== Danio rerio wdr5, WD repeat domain 5 ==

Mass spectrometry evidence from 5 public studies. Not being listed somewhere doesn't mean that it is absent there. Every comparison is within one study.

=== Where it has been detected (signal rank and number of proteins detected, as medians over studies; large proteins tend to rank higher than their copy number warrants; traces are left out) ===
gastrointestinal tract  rank 540 of 1700 (1 study)
PAC2 cells  rank 1300 of 6400 (1 study)
endothelial cells  rank 1200 of 2000 (1 study)
larval trunk  rank 2300 of 5700 (1 study)
sperm  rank 2400 of 4700 (1 study)